Metabolites identified by fragment-spectrum matching in pooled rice (Oryza sativa) tissues

Extracts from several tissues of rice (Oryza sativa) were analysed by liquid chromatography with tandem mass spectrometry to build a reference library of fragment spectra, with redundant spectra removed. Compounds were named by matching these spectra to public spectral libraries. Because the tissues were pooled, the list cannot say which organ a compound came from.

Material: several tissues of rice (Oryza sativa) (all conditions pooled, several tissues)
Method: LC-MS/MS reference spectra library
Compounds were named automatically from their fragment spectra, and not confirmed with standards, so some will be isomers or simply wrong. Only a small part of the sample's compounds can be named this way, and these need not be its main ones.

2-Methylcitric acid
4-Feruloylquinic acid
4-Guanidinobutanoic acid
4-Oxododecanedioic acid
5'-Deoxy-5'-(methylsulfinyl)adenosine
5'-Methylthioadenosine
Adenine
Arginine
Asp-Phe
Aspartic acid
Azelaic acid
Caffeoylquinic acid
Choline
Citramalic acid
Citric acid
Coniferyl aldehyde
Dehydrodiferulic dilactone
Deoxymugineic acid
Feruloylputrescine
gamma-Glutamylmethionine
Glutamic acid
Glycerophosphocholine
Guanosine
Histidine
Histidyl-tryptophan
Indole-3-acetyl-aspartic acid
Loliolide
Lumichrome
Malic acid
Methionine
Methyl ferulate
N-Acetylglutamic acid
N-Acetylhistidine
N-Acetylphenylalanine
Pantothenic acid
Phenylacetylaspartic acid
Phenylalanine
Phosphocholine
Riboflavin
S-Adenosylhomocysteine
Sinapaldehyde
Sinapic acid
Suberic acid
Syringaldehyde
Syringic acid
Tryptophan
Tyrosine
Tyrosyl-proline

Deoxymugineic acid is the phytosiderophore that rice and other grasses release to take up iron. Many of the other compounds belong to the phenylpropanoid and lignin pathways, including coniferyl aldehyde, sinapaldehyde, sinapic and syringic acids, caffeoylquinic acid and the hydroxycinnamic acid amide feruloylputrescine. Spectral matching names only compounds present in the reference libraries, so the list is far from a complete inventory of rice metabolites.